SWI/SNF-related matrix-associated actin-dependent regulator of chromatin subfamily B member 1 (smarcb1), Xenopus laevis

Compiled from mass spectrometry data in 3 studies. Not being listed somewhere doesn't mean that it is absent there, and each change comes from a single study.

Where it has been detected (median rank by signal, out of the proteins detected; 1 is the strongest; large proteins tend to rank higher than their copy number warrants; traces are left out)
  oocytes — no. 3100 of 5100 (1 study)

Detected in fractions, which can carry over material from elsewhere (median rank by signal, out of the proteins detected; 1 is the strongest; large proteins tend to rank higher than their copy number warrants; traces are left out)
  egg extract, chromatin — no. 140 of 1100 (2 studies, 130 to 160)

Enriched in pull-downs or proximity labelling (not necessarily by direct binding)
  antibody pull-downs from Xenopus laevis egg extract; SCAI-N antibody pull-down vs control IgG: 4.2-fold (n=4)